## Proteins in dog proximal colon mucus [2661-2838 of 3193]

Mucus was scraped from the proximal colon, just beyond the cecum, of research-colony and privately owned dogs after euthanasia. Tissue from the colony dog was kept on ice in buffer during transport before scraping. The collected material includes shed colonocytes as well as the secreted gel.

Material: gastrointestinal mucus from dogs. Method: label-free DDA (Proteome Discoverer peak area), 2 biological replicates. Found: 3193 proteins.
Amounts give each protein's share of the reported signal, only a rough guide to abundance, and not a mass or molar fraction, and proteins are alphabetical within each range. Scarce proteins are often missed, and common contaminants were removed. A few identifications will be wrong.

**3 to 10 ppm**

| gene name | protein |
| --- | --- |
| ABCB7 | ATP binding cassette subfamily B member 7 |
| ACOT13 | Acyl-CoA thioesterase 13 |
| ANK1 | Ankyrin 1 |
| ANK3 | Ankyrin 3 |
| APOE | Apolipoprotein E |
| ARFGAP2 | ADP ribosylation factor GTPase activating protein 2 |
| ARFIP2 | ADP ribosylation factor interacting protein 2 |
| ARHGAP8 | Uncharacterized protein |
| ARMH3 | Armadillo like helical domain containing 3 |
| ASAP2 | ArfGAP with SH3 domain, ankyrin repeat and PH domain 2 |
| ATP6V1C1 | V-type proton ATPase subunit C |
| AVL9 | AVL9 cell migration associated |
| BAG3 | BCL2 associated athanogene 3 |
| BCAR3 | BCAR3 adaptor protein, NSP family member |
| BIN1 | Bridging integrator 1 |
| C5 | Complement C5 |
| CALB2 | Calbindin 2 |
| CASP8 | Caspase 8 |
| CBFB | Core-binding factor subunit beta |
| CBX5 | Chromobox 5 |
| CC2D1B | Coiled-coil and C2 domain containing 1B |
| CCAR1 | Cell division cycle and apoptosis regulator 1 |
| CCDC6 | Coiled-coil domain containing 6 |
| CDC42BPB | CDC42 binding protein kinase beta |
| CDS1 | Phosphatidate cytidylyltransferase |
| CES2 | Carboxylic ester hydrolase |
| COG6 | Conserved oligomeric Golgi complex subunit 6 |
| COL17A1 | Collagen type XVII alpha 1 chain |
| CSK | Tyrosine-protein kinase |
| CTBP1 | C-terminal binding protein 1 |
| CTDSPL | CTD small phosphatase like |
| CUL2 | Cullin 2 |
| DDX23 | DEAD-box helicase 23 |
| DHRS9 | Dehydrogenase/reductase 9 |
| DLG3 | Discs large MAGUK scaffold protein 3 |
| DMAC2L | Distal membrane arm assembly complex 2 like |
| DNAJB12 | DnaJ heat shock protein family (Hsp40) member B12 |
| DOCK7 | Dedicator of cytokinesis 7 |
| E2R5E9 | 5-hydroxyisourate hydrolase |
| EHD2 | EH domain containing 2 |
| EMC7 | ER membrane protein complex subunit 7 |
| ERAP2 | Aminopeptidase |
| ERGIC3 | ERGIC and golgi 3 |
| EXOC1 | Exocyst complex component 1 |
| EXOC4 | Exocyst complex component 4 |
| EXOC8 | Exocyst complex component 8 |
| FAM177A1 | Family with sequence similarity 177 member A1 |
| FGFBP1 | Fibroblast growth factor binding protein 1 |
| FLOT1 | Flotillin |
| FXR1 | FMR1 autosomal homolog 1 |
| GALC | Galactocerebrosidase |
| GALNS | N-acetylgalactosamine-6-sulfatase |
| GALNT1 | Polypeptide N-acetylgalactosaminyltransferase |
| GAPVD1 | GTPase activating protein and VPS9 domains 1 |
| GK5 | Glycerol kinase 5 |
| GMPS | Uncharacterized protein |
| GORASP2 | Golgi reassembly stacking protein 2 |
| GOSR1 | Golgi SNAP receptor complex member 1 |
| GRIPAP1 | GRIP1 associated protein 1 |
| GYS1 | Glycogen [starch] synthase |
| GZMA | Granzyme A |
| HAT1 | Histone acetyltransferase type B catalytic subunit |
| HBS1L | HBS1 like translational GTPase |
| HIKESHI | Heat shock protein nuclear import factor hikeshi |
| HNF4G | Hepatocyte nuclear factor 4 gamma |
| HPDL | 4-hydroxyphenylpyruvate dioxygenase |
| IGBP1 | Immunoglobulin binding protein 1 |
| IGF2R | Insulin like growth factor 2 receptor |
| IGFALS | Insulin like growth factor binding protein acid labile subunit |
| IMPDH2 | Inosine-5'-monophosphate dehydrogenase |
| IPO9 | Importin 9 |
| ITIH5 | Inter-alpha-trypsin inhibitor heavy chain 5 |
| JMJD6 | Jumonji domain containing 6, arginine demethylase and lysine hydroxylase |
| KDSR | 3-ketodihydrosphingosine reductase |
| LOC490877 | GBD/FH3 domain-containing protein |
| LOC610994 | PKS_ER domain-containing protein |
| LRRC47 | Leucine rich repeat containing 47 |
| LYZF2 | Lysozyme F2 |
| MAGED2 | MAGE family member D2 |
| MAN2C1 | Mannosidase alpha class 2C member 1 |
| MCAT | Malonyl-CoA-acyl carrier protein transacylase |
| MCEE | Methylmalonyl-CoA epimerase |
| MCM6 | DNA helicase |
| MECR | Mitochondrial trans-2-enoyl-CoA reductase |
| MGST1 | Microsomal glutathione S-transferase 1 |
| MOGAT2 | Acyltransferase |
| MRPL2 | Mitochondrial ribosomal protein L2 |
| MRPL22 | Mitochondrial ribosomal protein L22 |
| MRPL45 | Tim44 domain-containing protein |
| MRPS15 | Mitochondrial ribosomal protein S15 |
| MRPS2 | Mitochondrial ribosomal protein S2 |
| MRPS5 | Mitochondrial ribosomal protein S5 |
| MVK | Mevalonate kinase |
| MYO5A | Myosin VA |
| NCBP1 | Nuclear cap binding protein subunit 1 |
| NECAP2 | NECAP endocytosis associated 2 |
| NEK7 | NIMA related kinase 7 |
| NGLY1 | N-glycanase 1 |
| NLRP6 | NLR family pyrin domain containing 6 |
| NMNAT1 | Nicotinamide-nucleotide adenylyltransferase |
| NUDT12 | Nudix hydrolase 12 |
| NUP214 | Nucleoporin 214 |
| OPTN | Optineurin |
| OXSM | 3-oxoacyl-[acyl-carrier-protein] synthase, mitochondrial |
| PALM2AKAP2 | Uncharacterized protein |
| PDE12 | Phosphodiesterase 12 |
| PDPR | Pyruvate dehydrogenase phosphatase regulatory subunit |
| PFDN5 | Uncharacterized protein |
| PI4KA | Phosphatidylinositol 4-kinase alpha |
| PIGG | Phosphatidylinositol glycan anchor biosynthesis class G |
| PIGK | GPI-anchor transamidase |
| POLR2B | DNA-directed RNA polymerase subunit beta |
| POLR2J | RNA polymerase II subunit J |
| POSTN | Periostin |
| PPIP5K2 | Inositol hexakisphosphate and diphosphoinositol-pentakisphosphate kinase |
| PPP2R5E | Serine/threonine-protein phosphatase 2A 56 kDa regulatory subunit |
| PPP3CC | Serine/threonine-protein phosphatase |
| PPP4R1 | Protein phosphatase 4 regulatory subunit 1 |
| PRPF4B | Pre-mRNA processing factor 4B |
| PRPSAP1 | Phosphoribosyl pyrophosphate synthetase associated protein 1 |
| PTPN1 | Tyrosine-protein phosphatase non-receptor type |
| PUF60 | Poly(U) binding splicing factor 60 |
| RAD23A | UV excision repair protein RAD23 |
| RASSF6 | Ras association domain family member 6 |
| RBM17 | RNA binding motif protein 17 |
| RETSAT | Retinol saturase |
| RNASEL | Ribonuclease L |
| SBDS | SBDS ribosome maturation factor |
| SCYL1 | SCY1 like pseudokinase 1 |
| SEC24B | SEC24 homolog B, COPII coat complex component |
| SELENOO | Selenoprotein O |
| SEPTIN10 | Septin 10 |
| SERHL2 | Serine hydrolase like 2 |
| SF1 | Splicing factor 1 |
| SF3B2 | Splicing factor 3b subunit 2 |
| SIDT1 | SID1 transmembrane family member 1 |
| SLC12A6 | Solute carrier family 12 member 6 |
| SNRNP70 | Small nuclear ribonucleoprotein U1 subunit 70 |
| SNRPA1 | Small nuclear ribonucleoprotein polypeptide A' |
| SNX17 | Sorting nexin 17 |
| SRC | Tyrosine-protein kinase |
| SRPK2 | SRSF protein kinase 2 |
| STK38 | Non-specific serine/threonine protein kinase |
| STXBP3 | Syntaxin binding protein 3 |
| SUPT5H | Transcription elongation factor SPT5 |
| SUPT6H | Transcription elongation factor spt6 |
| SURF4 | Surfeit 4 |
| SVIL | Supervillin |
| TBC1D9B | TBC1 domain family member 9B |
| TBCB | Tubulin folding cofactor B |
| TBCD | Tubulin folding cofactor D |
| TBCE | Tubulin folding cofactor E |
| TCAP | Titin cap protein |
| THNSL1 | Threonine synthase like 1 |
| TIMM21 | Translocase of inner mitochondrial membrane 21 |
| TMEM30A | Cell cycle control protein |
| TMEM33 | Transmembrane protein 33 |
| TMEM87B | Transmembrane protein 87B |
| TOM1 | Target of myb1 membrane trafficking protein |
| TOR1AIP1 | Torsin 1A interacting protein 1 |
| TOR1AIP2 | Torsin 1A interacting protein 2 |
| TRAPPC11 | Trafficking protein particle complex 11 |
| TRRAP | Transformation/transcription domain associated protein |
| TUBGCP2 | Gamma-tubulin complex component |
| UBA2 | SUMO-activating enzyme subunit 2 |
| UBA3 | Ubiquitin like modifier activating enzyme 3 |
| UBA5 | Ubiquitin like modifier activating enzyme 5 |
| UBE3C | Ubiquitin protein ligase E3C |
| UBXN1 | UBX domain protein 1 |
| USP1 | Ubiquitin carboxyl-terminal hydrolase |
| USP24 | Ubiquitin specific peptidase 24 |
| USP39 | Ubiquitin specific peptidase 39 |
| VCPIP1 | Valosin containing protein interacting protein 1 |
| VPS26C | VPS26 endosomal protein sorting factor C |
| WIZ | Uncharacterized protein |
| YIPF3 | Yip1 domain family member 3 |
| ZC3H18 | Zinc finger CCCH-type containing 18 |
| ZFPL1 | Zinc finger protein like 1 |